== MAGI2 – Membrane-associated guanylate kinase, WW and PDZ domain-containing protein 2, Sus scrofa [A0A8D1F3W3] ==

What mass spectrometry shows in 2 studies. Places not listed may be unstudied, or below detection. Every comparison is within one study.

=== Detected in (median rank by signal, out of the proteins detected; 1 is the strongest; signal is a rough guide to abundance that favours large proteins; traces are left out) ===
• glomerulus  rank 290 of 1400 (1 study)
• cerebral cortex  rank 1700 of 4600 (1 study)
• caudate nucleus  rank 2300 of 5100 (1 study)